# GOT2, Aspartate aminotransferase, mitochondrial, Macaca fascicularis [Q4R559]

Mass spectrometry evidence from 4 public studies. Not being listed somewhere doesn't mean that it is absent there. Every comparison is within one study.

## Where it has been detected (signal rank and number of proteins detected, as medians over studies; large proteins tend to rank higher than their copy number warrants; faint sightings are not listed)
* liver; #76 of 4300 (1 study)
* cerebral cortex; #110 of 5300 (1 study)
* spinal cord; #140 of 5200 (1 study)
* sperm; #180 of 1500 (1 study)

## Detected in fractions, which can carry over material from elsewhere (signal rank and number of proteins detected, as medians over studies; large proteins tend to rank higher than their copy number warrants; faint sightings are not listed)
* cerebral cortex, synaptosomes; #33 of 7900 (1 study)